Cricetulus griseus I79_006118 – Alpha-1,4 glucan phosphorylase

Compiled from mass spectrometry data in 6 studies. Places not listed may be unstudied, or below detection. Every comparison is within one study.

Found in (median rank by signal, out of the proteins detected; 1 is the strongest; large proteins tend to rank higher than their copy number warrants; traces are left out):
* CHO-K1 cells  #360 of 3700 (4 studies, 150 to 570)
* CHO-K1GS cells  #760 of 4700 (1 study)

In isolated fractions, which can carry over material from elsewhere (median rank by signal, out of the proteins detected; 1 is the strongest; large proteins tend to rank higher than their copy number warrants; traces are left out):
* CHO cells, culture medium  #12 of 1400 (1 study)
* CHO cells, subcellular fractions pooled  #920 of 4600 (1 study)

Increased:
* day 7 vs day 3 of fed-batch cultivation, in CHO-K1 cells from 2 L bioreactor fed-batch cultivations: 1.6× (n=3)